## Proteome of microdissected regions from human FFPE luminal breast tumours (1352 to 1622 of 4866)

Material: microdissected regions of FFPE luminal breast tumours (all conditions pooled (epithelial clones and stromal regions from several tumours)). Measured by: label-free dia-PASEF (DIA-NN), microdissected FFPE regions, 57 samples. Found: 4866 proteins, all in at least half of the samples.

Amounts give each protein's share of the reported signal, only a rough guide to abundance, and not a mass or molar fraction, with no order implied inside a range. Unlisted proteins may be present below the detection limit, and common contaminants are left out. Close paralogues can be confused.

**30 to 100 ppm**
- A1BG
- ABHD10
- ACBD3
- ACTR1A
- ADH1B
- ADK
- AFG3L2
- AHSA1
- AKR1C3
- ALAD
- ALDH16A1
- ALDH3A2
- ALDH5A1
- ALDOC
- AMPD2
- ANXA3
- AP2M1
- APOBR
- APPL1
- ARFGEF1
- ARHGEF17
- ARMT1
- ARPIN
- ARSA
- ATL3
- ATXN2L
- BCLAF1
- BSG
- C11orf54
- C8A
- CAD
- CAMK1D
- CAPS
- CARM1
- CARS1
- CBFB
- CC2D1A
- CCDC43
- CD47
- CELF1
- CERS2
- CFH
- CHMP1B
- CHMP2A
- CHMP2B
- CHMP4A
- CHTOP
- CLCC1
- CLIC6
- CMA1
- CNOT3
- COL4A2
- COL5A1
- COPG2
- CPQ
- CPVL
- CRK
- CTSB
- DAZAP1
- DCPS
- DDB1
- DDI2
- DDT
- DDX21
- DES
- DLAT
- DNAJC13
- DOCK6
- DRG1
- DSG2
- DYNLL1
- EDF1
- EEA1
- EFTUD2
- EIF2S2
- EIF3B
- EIF3E
- EIF3L
- EIF4G1
- ENDOD1
- ENTPD1
- EPB41L1
- EPHX2
- EPS15L1
- ERO1A
- ESYT2
- EXOSC10
- FAHD2A
- FAM98B
- FDPS
- FDXR
- FEN1
- FLNC
- GAK
- GALE
- GALM
- GAPVD1
- GARS1
- GGT5
- GLRX3
- GNAS
- GOLM1
- GPX4
- GUSB
- H6PD
- HCFC1
- HDHD5
- HEXB
- HGS
- HIBADH
- HIP1
- HLA-DQB1
- HSD17B4
- HSPH1
- ICAM3
- IGFBP5
- IGFBP7
- IPO7
- IRF2BPL
- ISLR
- IST1
- ITGA1
- LAMB1
- LCMT1
- LETM1
- LMCD1
- LRP1
- LRPPRC
- LYPLA2
- MAD1L1
- MAGED2
- MAN2B1
- MAP2K2
- MAPK14
- MARS1
- MATN2
- MCU
- MPG
- MPST
- MRE11
- MRI1
- MTA2
- MTCH2
- MTHFR
- MYDGF
- MYO6
- NADK2
- NAXE
- NCBP1
- NCOA5
- NDUFB4
- NECTIN2
- NHERF2
- NME3
- NOMO1
- NOP2
- NTPCR
- NUCB2
- NUP88
- OGA
- OGFR
- ORM1
- OSTF1
- PAPSS1
- PARVA
- PCNP
- PDLIM3
- PDLIM5
- PEF1
- PFDN6
- PIN1
- PIP4K2A
- PITRM1
- PLCB3
- PLG
- PLOD1
- PLOD3
- PLS3
- PMPCB
- PNP
- POLR2A
- POLR2B
- PPM1B
- PPM1G
- PPME1
- PPP1CA
- PPP1CB
- PPP4C
- PPP5C
- PREP
- PRMT1
- PSMB7
- PSMB9
- PSMD1
- PSMD11
- PSMD14
- PTPN23
- PYCR3
- PYGL
- RAB18
- RAB27B
- RABEP1
- RABIF
- RALB
- RANBP2
- RANGAP1
- RBM12
- RBM15
- RBM4B
- RCC2
- RDX
- RNF213
- ROCK2
- RPL36AL
- RPN2
- S100A4
- SBDS
- SCRN1
- SEPHS1
- SEPTIN11
- SIPA1
- SLC25A6
- SLTM
- SMARCA5
- SMC3
- SMNDC1
- SORBS1
- SPARC
- SRP9
- SSB
- SSH3
- SSRP1
- STAB1
- STAU1
- STUB1
- STXBP2
- STXBP3
- SUCLG1
- SUMF2
- SUOX
- TBCB
- TCERG1
- TFRC
- TGM2
- TLE3
- TMT1A
- TOM1
- TOMM70
- TPP2
- TPR
- TST
- TUBA3E
- TUBG1
- TWF1
- TXNRD1
- U2SURP
- UBE2L6
- UBE3A
- UCHL5
- UNC45A
- UQCRB
- USP7
- VPS26B
- VPS36
- VPS37C
- VPS4B
- VWA5A
- WNK1
- XAB2
- YARS1
- ZMPSTE24